Trypanosoma cruzi Tc00.1047053506247.210 (ATP synthase delta (OSCP) subunit)

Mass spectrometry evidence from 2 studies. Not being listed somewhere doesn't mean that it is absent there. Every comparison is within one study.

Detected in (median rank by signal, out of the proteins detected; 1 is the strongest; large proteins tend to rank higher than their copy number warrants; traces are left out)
epimastigotes | #390 of 7500 (1 study)
amastigotes | #450 of 4700 (1 study)
trypomastigotes | #440 of 3400 (1 study)
cultured cells | #410 of 1900 (1 study)
cultured cells | #1100 of 1900 (1 study)